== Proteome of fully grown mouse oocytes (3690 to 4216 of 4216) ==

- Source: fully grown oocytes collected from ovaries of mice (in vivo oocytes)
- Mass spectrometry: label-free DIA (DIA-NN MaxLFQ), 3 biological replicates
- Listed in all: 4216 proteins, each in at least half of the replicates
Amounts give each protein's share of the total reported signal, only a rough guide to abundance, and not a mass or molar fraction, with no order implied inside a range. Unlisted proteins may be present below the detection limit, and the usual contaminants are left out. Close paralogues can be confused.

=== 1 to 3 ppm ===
- A1bg
- Acot4
- Acy1
- Afg1l
- Afg2b
- Agap1
- Agap3
- Akap8
- Alg3
- Ank3
- Ankhd1
- Ankrd13d
- Ankrd50
- Anln
- Ano6
- Ap3m2
- Ap5b1
- Apbb2
- Appbp2
- Appl2
- Arl8a
- Armc6
- Ascc2
- Atp13a2
- Atp7a
- Atxn2
- Axin2
- B4galnt2
- Banp
- BC004004
- Bccip
- Bckdk
- Bcl2l10
- Birc3
- Bloc1s1
- Bloc1s4
- Bnip3l
- Brca1
- Brme1
- Brpf1
- Capn5
- Casp2
- Casp6
- Cbl
- Ccar1
- Ccdc88a
- Ccdc9
- Ccdc93
- Cdc16
- Cdc25b
- Cdc37l1
- Cdc42bpa
- Cdc42ep4
- Cdh17
- Cdh2
- Cdk5rap2
- Cenpp
- Cep164
- Cep170b
- Cep83
- Cgas
- Chd8
- Chic2
- Clic1
- Clip4
- Cnnm3
- Commd1
- Commd4
- Cox6c
- Cpap
- Cpox
- Cpsf4l
- Cpsf7
- Cry1
- Csnk1a1
- Daam1
- Dcaf4
- Dcbld2
- Ddx51
- Def6
- Dennd4c
- Depdc7
- Dgkh
- Dhcr7
- Dhdds
- Dhx38
- Dlg1
- Dna2
- Dnah7b
- Dnajb14
- Dync2i2
- Dzip3
- Ece1
- Eepd1
- Efhc2
- Efhd2
- Efnb1
- Emg1
- Eml6
- Enah
- Eola1
- Epc1
- Ergic1
- Ern1
- Evi5
- Exosc10
- Fancd2
- Fat1
- Fat2
- Fbxl14
- Fbxo42
- Fbxo45
- Fdx2
- Fgd4
- Fhl1
- Fkbp9
- Fmn2
- Fmo3
- Fndc3a
- Fnip1
- Foxj3
- Foxred1
- Fyb2
- Fyn
- Gab2
- Galnt16
- Galnt17
- Gapdhs
- Gatad2b
- Gbx2
- Gcdh
- Gdap2
- Gdpgp1
- Gemin5
- Gfod1
- Gid4
- Glcci1
- Gmip
- Gmppb
- Gnpnat1
- Gnptab
- Golm2
- Gosr1
- Gpat3
- Gpx1
- Grwd1
- Gtf2h1
- Gtpbp6
- Guf1
- H2-D1
- Hddc2
- Hip1
- Hjurp
- Hnrnpdl
- Homer2
- Hp
- Hps6
- Hus1
- Ift122
- Ift140
- Il17rb
- Ints2
- Itch
- Itga3
- Kalrn
- Kank2
- Kat8
- Kct2
- Kdsr
- Kif5c
- Klhl11
- Klhl18
- Klhl2
- Knl1
- Kras
- Krit1
- Lima1
- Lin28a
- Llgl1
- Lpin3
- Lpp
- Luc7l2
- Maip1
- Map3k7
- Marcksl1
- Mcm3ap
- Mcrs1
- Med24
- Memo1
- Mettl13
- Mettl3
- Mfsd5
- Mfsd9
- Mgat4b
- Mios
- Mkln1
- Mms22l
- Mocs3
- Mov10
- Mrpl11
- Mrpl13
- Mrpl19
- Mrpl24
- Mrpl37
- Mrpl40
- Mrps10
- Mrps17
- Mrps35
- Ms4a10
- Mtfmt
- Mtfr1
- Mtfr2
- Musk
- Mvd
- Myo5c
- Myo9a
- Myof
- Nat9
- Nav2
- Nav3
- Ncapd3
- Ncoa1
- Ndufaf2
- Ndufaf6
- Ndufv3
- Nelfb
- Nelfcd
- Nit1
- Nsd1
- Oplah
- Orc1
- Osbpl2
- Oser1
- Pafah2
- Parp12
- Pcbp3
- Pcgf1
- Pdcd6
- Pdha2
- Pds5b
- Pex12
- Phax
- Phlpp2
- Phospho2
- Pinlyp
- Piwil1
- Plekha1
- Plekhm1
- Plg
- Plod3
- Plxna2
- Plxnb1
- Plxnc1
- Pnma6e
- Pola1
- Pold2
- Polg2
- Poll
- Polr2i
- Polr3k
- Ppp1r10
- Ppp1r9a
- Ppp2r1b
- Ppp4r2
- Prkab1
- Prmt9
- Psmc3ip
- Ptprg
- Pyroxd1
- Q922C1 – Uncharacterized protein C19orf44 homolog
- Qsox1
- Rab11fip5
- Rab29
- Rab31
- Rab33a
- Rad17
- Rad9a
- Ralgps2
- Ranbp9
- Rassf5
- Rbm7
- Rcn2
- Rdh13
- Rel
- Rfesd
- Rfxap
- Ripk2
- Rnaseh1
- Rnf181
- Rnf2
- Rnf34
- Rngtt
- Rnpc3
- Rpgr
- Rps6ka6
- Rrn3
- Rtf1
- Rwdd2a
- Sacs
- Sap30bp
- Scyl2
- Sec14l2
- Senp6
- Senp8
- Setd1a
- Setd2
- Setd6
- Setx
- Sfxn1
- Sgsm2
- Sharpin
- Shkbp1
- Shroom3
- Sidt1
- Sirt1
- Slc12a4
- Slc27a2
- Slc29a2
- Slc9a8
- Snx14
- Sphk2
- Sptlc1
- Srek1
- Srgap1
- Srsf11
- Srsf4
- Ssh1
- Stard13
- Steep1
- Stk11ip
- Stn1
- Stxbp5
- Suco
- Syne1
- Syne3
- Taco1
- Tanc2
- Tatdn1
- Tbc1d22b
- Tbc1d8b
- Tbck
- Tdp1
- Tdrd9
- Timeless
- Timm21
- Tkfc
- Tmem120a
- Tmem143
- Tmem184c
- Tmem192
- Tmem50b
- Tmem94
- Tmtc3
- Tnpo3
- Topbp1
- Tprn
- Trim37
- Trmt5
- Trmu
- Trpv3
- Tsga10
- Tspyl1
- Ttf2
- Txndc12
- Txnl4b
- Tyk2
- Tyw5
- Ube2q1
- Ube3b
- Ubl7
- Uck2
- Ulk3
- Unc13b
- Unc5c
- Usp54
- Vamp8
- Vill
- Vnn1
- Wdr73
- Wls
- Xpnpep3
- Xpot
- Zar1l
- Zfyve1
- Zfyve19
- Znf592
- Znf598
- Znf830

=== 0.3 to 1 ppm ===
- 2700097O09Rik
- 4833439L19Rik
- Adam9
- Adck5
- Ahr
- Apba2
- Apoh
- Arf4
- Arg1
- Arhgef12
- Atg2b
- Atrn
- Atxn3
- Aurka
- Bend5
- Bltp3b
- Bmp2k
- Bnip2
- C1galt1
- Ccnb1
- Cdkal1
- Cep135
- Cep250
- Chmp2a
- Cnot7
- Cyp2s1
- Ddx27
- Diras2
- Dis3
- Dlg5
- Dmwd
- Dnai7
- Dvl2
- Ehhadh
- Emb
- Endog
- Erbb2
- Exoc8
- Faf2
- Fam120b
- Fem1aa
- Fignl1
- Gnaz
- Gnptg
- Gpn1
- Gtf2h4
- Hivep1
- Ibtk
- Ifi47
- Ippk
- Itih2
- Izumo1r
- Jak2
- Kctd9
- Klhdc3
- Klhl42
- Kti12
- Ldlrap1
- Lgr6
- Lmtk2
- Lrp6
- Lsm11
- Lsr
- Mark3
- Mgat1
- Mnat1
- Mob3a
- Mon1b
- Mphosph8
- Mrtfb
- Msra
- Mtus2
- Nacad
- Ncapg2
- Ndfip1
- Neil3
- Noxo1
- Nudt21
- Nxn
- Pdp2
- Pgap6
- Phactr4
- Plekhg4
- Plekhh1
- Pnkd
- Polm
- Polr3f
- Ptpn13
- Rab25
- Racgap1
- Ralbp1
- Rapgef4
- Reln
- Rfx2
- Rgs12
- Rnf113a2
- Rspry1
- Septin10
- Septin3
- Serac1
- Sirt3
- Slc26a9
- Slc44a1
- Smc6
- Smco2
- Socs7
- Sqor
- Stk36
- Sult4a1
- Sybu
- Taf5l
- Tapt1
- Thoc1
- Thtpa
- Tmem120b
- Tmem185a
- Tmem38b
- Tns2
- Tonsl
- Ttc39a
- Ttpal
- Tub
- Tysnd1
- Ube2r2
- Usp43
- Vps33a
- Vwa2
- Wasf1
- Yes1
- Zfand5
- Zftraf1
- Zswim1

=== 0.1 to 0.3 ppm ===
- Atf6
- Cdk8
- Fam3a
- Kif20b
- Lmo1
- Mlxip
- Tlcd1